**Effect of aspartate supplementation on human colorectal cancer cells under complex I inhibition with IACS-010759**

Colo205 and LIM1215 colorectal cancer cells were treated for 24 hours with the complex I inhibitor IACS-010759 at 100 nM. Half of them also received 10 mM aspartate. Blocking complex I limits the cells' own aspartate synthesis, so added aspartate tests whether aspartate shortage explains part of the drug's effect. Polar metabolites were measured by targeted HILIC LC-MS in negative ion mode.

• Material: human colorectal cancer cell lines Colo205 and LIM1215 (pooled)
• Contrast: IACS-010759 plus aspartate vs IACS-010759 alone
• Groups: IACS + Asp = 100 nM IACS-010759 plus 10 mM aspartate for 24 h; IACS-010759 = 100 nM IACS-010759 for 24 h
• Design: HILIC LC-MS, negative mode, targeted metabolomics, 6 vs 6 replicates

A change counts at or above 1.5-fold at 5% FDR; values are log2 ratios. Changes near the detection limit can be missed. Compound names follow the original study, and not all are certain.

Of 127 compounds compared, 2 were higher and none lower in “IACS + Asp” than in “IACS-010759”.

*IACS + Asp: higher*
{"metabolite": "Aspartic acid", "log2 ratio": "+4.5", "replicates agreeing": "6/6", "q": 0.001}
{"metabolite": "beta-Alanine", "log2 ratio": "+3.5", "replicates agreeing": "6/6", "q": 0.001}

Aspartic acid and beta-alanine rise steeply when aspartate is added alongside the inhibitor. The fold change is large partly because the inhibitor alone depletes intracellular aspartate.